Rv2525c, Putative peptidoglycan hydrolase Rv2525c, Mycobacterium tuberculosis [I6XEI5]

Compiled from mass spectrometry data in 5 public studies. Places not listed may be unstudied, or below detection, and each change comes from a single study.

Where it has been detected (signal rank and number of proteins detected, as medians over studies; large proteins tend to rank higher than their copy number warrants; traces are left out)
cultured cells: #870 of 2200 (4 studies, 630 to 1300)

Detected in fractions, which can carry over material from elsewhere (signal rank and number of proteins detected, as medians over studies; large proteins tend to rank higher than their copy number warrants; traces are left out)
cultured cells, culture medium: #71 of 730 (1 study)

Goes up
DETA/NO (6 h) vs untreated, in Mycobacterium tuberculosis H37Rv cultured in Middlebrook 7H9 broth: 2.9x (n=3)

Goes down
zinc-limited vs zinc-replete medium, in Mycobacterium tuberculosis H37Rv cultures in Sauton's medium: quantified only in Zn replete (n=3)
acid stress pH 4.5 vs pH 6.5, in culture filtrate of Mycobacterium tuberculosis clinical isolate S169 cultures: 4.9x (n=3)